**CDK2 (Cyclin dependent kinase 2), Sus scrofa**

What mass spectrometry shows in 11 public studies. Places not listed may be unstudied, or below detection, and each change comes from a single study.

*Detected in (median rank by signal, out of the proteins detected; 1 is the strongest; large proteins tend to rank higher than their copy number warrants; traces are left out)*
* artery: rank 380 of 2100 (1 study)
* distal colon: rank 870 of 3200 (1 study)
* endometrium: rank 1100 of 5100 (1 study)
* jejunum: rank 940 of 3500 (1 study)
* breast: rank 760 of 2200 (1 study)
* oocytes: rank 740 of 1700 (1 study)
* kidney: rank 1100 of 3300 (1 study)
* lung: rank 1300 of 4600 (1 study)
* stomach pylorus: rank 1100 of 3000 (1 study)
* cecum: rank 1200 of 3500 (1 study)
* stomach fundus: rank 1000 of 2400 (1 study)
* proximal colon: rank 1300 of 3500 (1 study)
* duodenum: rank 1300 of 3500 (1 study)
* glomerulus: rank 860 of 1400 (1 study)
* liver: rank 1900 of 5600 (1 study)
* pancreatic ductal organoids: rank 2800 of 8300 (1 study)
* lung: rank 3500 of 6100 (1 study)
* anterior pituitary cells: rank 3700 of 6400 (1 study)

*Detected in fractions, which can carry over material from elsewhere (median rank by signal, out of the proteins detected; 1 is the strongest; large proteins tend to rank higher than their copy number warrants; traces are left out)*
* artery, decellularized extracellular matrix: rank 510 of 2400 (1 study)